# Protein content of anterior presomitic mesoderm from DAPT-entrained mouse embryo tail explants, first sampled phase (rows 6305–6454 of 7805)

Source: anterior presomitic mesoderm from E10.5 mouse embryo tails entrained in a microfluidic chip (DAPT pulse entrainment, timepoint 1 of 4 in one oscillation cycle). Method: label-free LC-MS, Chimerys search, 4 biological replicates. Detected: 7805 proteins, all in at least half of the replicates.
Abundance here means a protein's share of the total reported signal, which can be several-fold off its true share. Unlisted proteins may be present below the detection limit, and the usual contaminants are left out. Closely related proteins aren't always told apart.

| rank | gene name | protein id | protein | abundance (ppm) | seen in |
| --- | --- | --- | --- | --- | --- |
| 6305 | Nfatc2ip | O09130 | NFATC2-interacting protein | 2.3 | 4/4 |
| 6306 | Supt7l | Q3UMC6 | Putative uncharacterized protein | 2.3 | 4/4 |
| 6307 | Sdhaf4 | Q8BTE0 | Succinate dehydrogenase assembly factor 4, mitochondrial | 2.3 | 4/4 |
| 6308 | Id3 | P41133 | DNA-binding protein inhibitor ID-3 | 2.3 | 4/4 |
| 6309 | Smg9 | Q9DB90 | Nonsense-mediated mRNA decay factor SMG9 | 2.3 | 3/4 |
| 6310 | Ppl | G5E898 | Periplakin | 2.3 | 4/4 |
| 6311 | Hunk | B2RQ72 | Hunk protein | 2.3 | 4/4 |
| 6312 | Vrk2 | Q8BN21 | Serine/threonine-protein kinase VRK2 | 2.3 | 4/4 |
| 6313 | Fam118a | Q91YN1 | Protein FAM118A | 2.3 | 4/4 |
| 6314 | Wdr90 | Q6ZPG2 | WD repeat-containing protein 90 | 2.3 | 4/4 |
| 6315 | Cry1 | P97784 | Cryptochrome-1 | 2.3 | 4/4 |
| 6316 | Rgs3 | Q9DC04 | Regulator of G-protein signaling 3 | 2.3 | 4/4 |
| 6317 | Pitpnc1 | Q8K4R4 | Cytoplasmic phosphatidylinositol transfer protein 1 | 2.3 | 4/4 |
| 6318 | Slc25a17 | O70579 | Peroxisomal membrane protein PMP34 | 2.3 | 4/4 |
| 6319 | Ssbp2 | Q9CYZ8 | Single-stranded DNA-binding protein 2 | 2.3 | 4/4 |
| 6320 | Sass6 | Q80UK7 | Spindle assembly abnormal protein 6 homolog | 2.3 | 4/4 |
| 6321 | Ttc17 | E9PVB5 | Tetratricopeptide repeat protein 17 | 2.3 | 4/4 |
| 6322 | Ddrgk1 | Q80WW9 | DDRGK domain-containing protein 1 | 2.3 | 3/4 |
| 6323 | Dmwd | Q08274 | Dystrophia myotonica WD repeat-containing protein | 2.3 | 4/4 |
| 6324 | Gpam | Q69ZG4 | MKIAA1560 protein | 2.3 | 4/4 |
| 6325 | Q8CB23 | Q8CB23 | Integral membrane protein DGCR2/IDD | 2.3 | 4/4 |
| 6326 | Thumpd2 | Q9CZB3 | U6 snRNA (guanine-N(2))-methyltransferase THUMPD2 | 2.3 | 4/4 |
| 6327 | Prkg1 | P0C605 | cGMP-dependent protein kinase 1 | 2.3 | 4/4 |
| 6328 | Rfx7 | F8VPJ6 | DNA-binding protein RFX7 | 2.3 | 4/4 |
| 6329 | Hdhd5 | Q91WM2 | Haloacid dehalogenase-like hydrolase domain-containing 5 | 2.3 | 4/4 |
| 6330 | Zfp319 | Q8C7A0 | Zinc finger protein 319 | 2.3 | 4/4 |
| 6331 | Pcdh1 | Q8CFX3 | Protocadherin 1 | 2.3 | 4/4 |
| 6332 | Tle1 | Q5SQA3 | Transducin-like enhancer protein 1 | 2.3 | 4/4 |
| 6333 | Usp22 | Q5DU02 | Ubiquitin carboxyl-terminal hydrolase 22 | 2.3 | 4/4 |
| 6334 | Derl2 | Q8BNI4 | Derlin-2 | 2.3 | 4/4 |
| 6335 | Znf511 | Q6P0X2 | Zinc finger protein 511 | 2.3 | 4/4 |
| 6336 | Jmjd7 | P0C872 | Bifunctional peptidase and (3S)-lysyl hydroxylase Jmjd7 | 2.2 | 4/4 |
| 6337 | Ndufaf6 | A2AIL4 | NADH dehydrogenase (ubiquinone) complex I, assembly factor 6 | 2.2 | 4/4 |
| 6338 | P3h3 | Q8CG70 | Prolyl 3-hydroxylase 3 | 2.2 | 4/4 |
| 6339 | Arhgap18 | Q8K0Q5 | Rho GTPase-activating protein 18 | 2.2 | 4/4 |
| 6340 | Senp8 | A0A1L1SRH8 | Sentrin-specific protease 8 | 2.2 | 4/4 |
| 6341 | Cenpq | A0A1I7Q4A6 | Centromere protein Q | 2.2 | 4/4 |
| 6342 | Ipo13 | Q8K0C1 | Importin-13 | 2.2 | 4/4 |
| 6343 | Naf1 | E9QJT2 | H/ACA ribonucleoprotein complex non-core subunit NAF1 | 2.2 | 4/4 |
| 6344 | Usp46 | P62069 | Ubiquitin carboxyl-terminal hydrolase 46 | 2.2 | 4/4 |
| 6345 | Pomt2 | Q8BGQ4 | Protein O-mannosyl-transferase 2 | 2.2 | 3/4 |
| 6346 | Rnf185 | Q91YT2 | E3 ubiquitin-protein ligase RNF185 | 2.2 | 4/4 |
| 6347 | Dnlz | Q9D113 | DNL-type zinc finger protein | 2.2 | 4/4 |
| 6348 | Cpxm1 | Q9Z100 | Probable carboxypeptidase X1 | 2.2 | 4/4 |
| 6349 | Get1 | Q8K0D7 | Guided entry of tail-anchored proteins factor 1 | 2.2 | 4/4 |
| 6350 | Deptor | B2ZRS3 | Depdc6-001 | 2.2 | 4/4 |
| 6351 | Wasf3 | Q3V386 | Putative uncharacterized protein | 2.2 | 4/4 |
| 6352 | Znf354c | Q571J5 | Zinc finger protein 354C | 2.2 | 4/4 |
| 6353 | Vash1 | Q8C1W1 | Tubulinyl-Tyr carboxypeptidase 1 | 2.2 | 4/4 |
| 6354 | Tbc1d22a | Q8R5A6 | TBC1 domain family member 22A | 2.2 | 4/4 |
| 6355 | Atrn | B9EIU3 | Attractin | 2.2 | 4/4 |
| 6356 | Erich1 | E9PY43 | Glutamate-rich 1 | 2.2 | 4/4 |
| 6357 | Prnp | P04925 | Major prion protein | 2.2 | 4/4 |
| 6358 | Ntpcr | Q9CQA9 | Cancer-related nucleoside-triphosphatase homolog | 2.2 | 4/4 |
| 6359 | Tmsb15l | Q8C0W0 | Thymosin beta 15b like | 2.2 | 4/4 |
| 6360 | Lrrc49 | E9QM16 | Leucine-rich repeat-containing protein 49 | 2.2 | 4/4 |
| 6361 | Dalrd3 | Q6PJN8 | DALR anticodon-binding domain-containing protein 3 | 2.2 | 4/4 |
| 6362 | Lztr1 | E9PUQ1 | Leucine-zipper-like transcriptional regulator 1 | 2.2 | 4/4 |
| 6363 | Hcls1 | P49710 | Hematopoietic lineage cell-specific protein | 2.2 | 4/4 |
| 6364 | Dnmbp | A0A0R4J055 | Dynamin-binding protein | 2.2 | 4/4 |
| 6365 | Hoxd11 | A2ASM7 | Homeo box D11 | 2.2 | 4/4 |
| 6366 | Cpne2 | P59108 | Copine-2 | 2.2 | 4/4 |
| 6367 | Wdr53 | Q9DB94 | WD repeat-containing protein 53 | 2.2 | 4/4 |
| 6368 | Wdr19 | Q3UGF1 | WD repeat-containing protein 19 | 2.2 | 3/4 |
| 6369 | Slc30a1 | Q60738 | Proton-coupled zinc antiporter SLC30A1 | 2.2 | 4/4 |
| 6370 | Pabir1 | Q9DB52 | P2R1A-PPP2R2A-interacting phosphatase regulator 1 | 2.2 | 4/4 |
| 6371 | Nek4 | Q6GTE9 | NIMA (Never in mitosis gene a)-related expressed kinase 4 | 2.2 | 4/4 |
| 6372 | Ext1 | Q3V1P4 | Exostoses (Multiple) 1, isoform CRA_a | 2.2 | 4/4 |
| 6373 | Slc35e1 | Q8CD26 | Solute carrier family 35 member E1 | 2.2 | 3/4 |
| 6374 | Atp8a1 | A0A0M3HEP7 | Phospholipid-transporting ATPase | 2.2 | 4/4 |
| 6375 | Mnd1 | Q8K396 | Meiotic nuclear division protein 1 homolog | 2.2 | 3/4 |
| 6376 | Adat3 | Q6PAT0 | Probable inactive tRNA-specific adenosine deaminase-like protein 3 | 2.2 | 4/4 |
| 6377 | Myo1d | Q5SYD0 | Unconventional myosin-Id | 2.1 | 4/4 |
| 6378 | Znf131 | Q8K3J5 | Zinc finger protein 131 | 2.1 | 4/4 |
| 6379 | Slc4a3 | Q9ERP4 | Anion exchange protein | 2.1 | 4/4 |
| 6380 | Med21 | Q9CQ39 | Mediator of RNA polymerase II transcription subunit 21 | 2.1 | 4/4 |
| 6381 | Mast2 | E9Q1Q1 | Microtubule-associated serine/threonine-protein kinase 2 | 2.1 | 3/4 |
| 6382 | Cramp1 | Q6PG95 | Protein cramped-like | 2.1 | 4/4 |
| 6383 | Zcrb1 | Q9CZ96 | Zinc finger CCHC-type and RNA-binding motif-containing protein 1 | 2.1 | 4/4 |
| 6384 | Hace1 | Q3U0D9 | E3 ubiquitin-protein ligase HACE1 | 2.1 | 4/4 |
| 6385 | Grhl2 | Q8K5C0 | Grainyhead-like protein 2 homolog | 2.1 | 4/4 |
| 6386 | Phf20l1 | Q8CCJ9 | PHD finger protein 20-like protein 1 | 2.1 | 4/4 |
| 6387 | Zfand3 | Q497H0 | AN1-type zinc finger protein 3 | 2.1 | 4/4 |
| 6388 | Pros1 | Q08761 | Vitamin K-dependent protein S | 2.1 | 4/4 |
| 6389 | Ccdc88c | Q6VGS5 | Protein Daple | 2.1 | 4/4 |
| 6390 | Urm1 | Q9D2P4 | Ubiquitin-related modifier 1 | 2.1 | 4/4 |
| 6391 | Fam110a | Q8R184 | Protein FAM110A | 2.1 | 4/4 |
| 6392 | Fam114a1 | Q9D281 | Protein Noxp20 | 2.1 | 4/4 |
| 6393 | Golga1 | Q9CW79 | Golgin subfamily A member 1 | 2.1 | 4/4 |
| 6394 | Suox | Q8R086 | Sulfite oxidase, mitochondrial | 2.1 | 4/4 |
| 6395 | Leng1 | Q9DB98 | Leukocyte receptor cluster member 1 homolog | 2.1 | 4/4 |
| 6396 | Dock4 | P59764 | Dedicator of cytokinesis protein 4 | 2.1 | 4/4 |
| 6397 | Crym | Q3UPX0 | Crystallin, mu | 2.1 | 4/4 |
| 6398 | Zbtb10 | E9Q8X5 | Zinc finger and BTB domain-containing 10 | 2.1 | 4/4 |
| 6399 | Otulin | Q3UCV8 | Ubiquitin thioesterase otulin | 2.1 | 4/4 |
| 6400 | Tex9 | Q9D845 | Testis-expressed protein 9 | 2.1 | 4/4 |
| 6401 | Bbx | Q8VBW5 | HMG box transcription factor BBX | 2.1 | 4/4 |
| 6402 | Ip6k1 | Q6A097 | Kinase | 2.1 | 4/4 |
| 6403 | 2610044O15Rik8 | A0A087WRJ1 | RIKEN cDNA 2610044O15 gene | 2.1 | 4/4 |
| 6404 | Pfkfb1 | P70266 | 6-phosphofructo-2-kinase/fructose-2,6-bisphosphatase 1 | 2.1 | 4/4 |
| 6405 | Timm17a | Q9Z0V8 | Mitochondrial import inner membrane translocase subunit Tim17-A | 2.1 | 3/4 |
| 6406 | Gprasp3 | Q6PB60 | G protein-coupled receptor associated sorting protein 3 | 2.1 | 4/4 |
| 6407 | Zc3h7a | E9PWW6 | Zinc finger CCCH type-containing 7 A | 2.1 | 4/4 |
| 6408 | Manea | Q6NXH2 | Glycoprotein endo-alpha-1,2-mannosidase | 2.1 | 4/4 |
| 6409 | Camkk1 | Q8VBY2 | Calcium/calmodulin-dependent protein kinase kinase 1 | 2.1 | 4/4 |
| 6410 | Zbtb39 | Q6PDK0 | Zinc finger and BTB domain containing 39 | 2.1 | 4/4 |
| 6411 | Sec22a | B2RSR2 | SEC22 vesicle trafficking protein homologe A (S. cerevisiae) | 2.1 | 4/4 |
| 6412 | Lipa | Q3TEL5 | Lipase | 2.1 | 4/4 |
| 6413 | Msl3 | Q9WVG9 | MSL complex subunit 3 | 2.1 | 4/4 |
| 6414 | Rpap2 | Q8VC34 | Putative RNA polymerase II subunit B1 CTD phosphatase Rpap2 | 2.1 | 4/4 |
| 6415 | Man2b2 | O54782 | Epididymis-specific alpha-mannosidase | 2.1 | 4/4 |
| 6416 | Gatad1 | Q920S3 | GATA zinc finger domain-containing protein 1 | 2.1 | 4/4 |
| 6417 | Snx21 | Q3UR97 | Sorting nexin-21 | 2.1 | 4/4 |
| 6418 | Med11 | Q9D8C6 | Mediator of RNA polymerase II transcription subunit 11 | 2.1 | 4/4 |
| 6419 | Pctp | Q5SV41 | Phosphatidylcholine transfer protein | 2.1 | 4/4 |
| 6420 | Shq1 | Q7TMX5 | Protein SHQ1 homolog | 2.1 | 4/4 |
| 6421 | Cpap | Q569L8 | Centrosomal P4.1-associated protein | 2.1 | 4/4 |
| 6422 | Spint1 | Q9D3K4 | Putative uncharacterized protein | 2.1 | 4/4 |
| 6423 | Msantd3 | Q9CR78 | Myb/SANT-like DNA-binding domain-containing protein 3 | 2.1 | 4/4 |
| 6424 | Plau | Q0VBA8 | Plasminogen activator, urokinase | 2 | 4/4 |
| 6425 | Glce | Q9EPS3 | D-glucuronyl C5-epimerase | 2 | 4/4 |
| 6426 | Pdcd7 | Q3U2X6 | Programmed cell death protein 7 | 2 | 4/4 |
| 6427 | Gbx2 | P48031 | Homeobox protein GBX-2 | 2 | 4/4 |
| 6428 | Cbr3 | Q8K354 | Carbonyl reductase [NADPH] 3 | 2 | 4/4 |
| 6429 | Atp9a | Q6DI68 | Phospholipid-transporting ATPase | 2 | 4/4 |
| 6430 | Ccdc174 | A0A0R4J0L8 | Coiled-coil domain-containing protein 174 | 2 | 4/4 |
| 6431 | Sema3a | O08665 | Semaphorin-3A | 2 | 4/4 |
| 6432 | Zfp646 | Q6NV66 | Zinc finger protein 646 | 2 | 4/4 |
| 6433 | Alg9 | Q8VDI9 | Alpha-1,2-mannosyltransferase ALG9 | 2 | 4/4 |
| 6434 | Mcc | G3UW40 | MCG4620, isoform CRA_b | 2 | 4/4 |
| 6435 | Rac3 | P60764 | Ras-related C3 botulinum toxin substrate 3 | 2 | 4/4 |
| 6436 | Usp30 | Q3UN04 | Ubiquitin carboxyl-terminal hydrolase 30 | 2 | 4/4 |
| 6437 | Maml2 | F6U238 | Mastermind-like 2 (Drosophila) | 2 | 4/4 |
| 6438 | Hmgxb4 | Q80Y32 | HMG box domain containing 4 | 2 | 4/4 |
| 6439 | Cryl1 | A7VMV2 | Crystallin, lamda 1, isoform CRA_a | 2 | 4/4 |
| 6440 | Mns1 | Q61884 | Meiosis-specific nuclear structural protein 1 | 2 | 4/4 |
| 6441 | Ofd1 | A2AEG2 | Oral-facial-digital syndrome 1 gene homolog (Human) | 2 | 4/4 |
| 6442 | Sema4d | O09126 | Semaphorin-4D | 2 | 3/4 |
| 6443 | Dus2 | Q14A90 | Dihydrouridine synthase 2-like (SMM1, S. cerevisiae) | 2 | 4/4 |
| 6444 | Tmco6 | Q8BQX5 | Transmembrane and coiled-coil domain-containing protein 6 | 2 | 4/4 |
| 6445 | Mthfsd | D3Z4L1 | Methenyltetrahydrofolate synthase domain-containing protein | 2 | 4/4 |
| 6446 | Eme1 | Q8BJW7 | Structure-specific endonuclease subunit EME1 | 2 | 3/4 |
| 6447 | Hoxc11 | P31313 | Homeobox protein Hox-C11 | 2 | 4/4 |
| 6448 | Ticrr | Q8BQ33 | Treslin | 2 | 4/4 |
| 6449 | Rfxap | F7DBT7 | Regulatory factor X-associated protein | 2 | 4/4 |
| 6450 | Q8K207 | Q8K207 | Uncharacterized protein C1orf21 homolog | 2 | 4/4 |
| 6451 | Slc25a46 | Q9CQS4 | Mitochondrial outer membrane protein SLC25A46 | 2 | 4/4 |
| 6452 | Crispld1 | Q8CGD2 | Cysteine-rich secretory protein LCCL domain-containing 1 | 2 | 4/4 |
| 6453 | Strada | Q3UUJ4 | STE20-related kinase adapter protein alpha | 2 | 4/4 |
| 6454 | Arhgef11 | Q68FM7 | Rho guanine nucleotide exchange factor (GEF) 11 | 2 | 4/4 |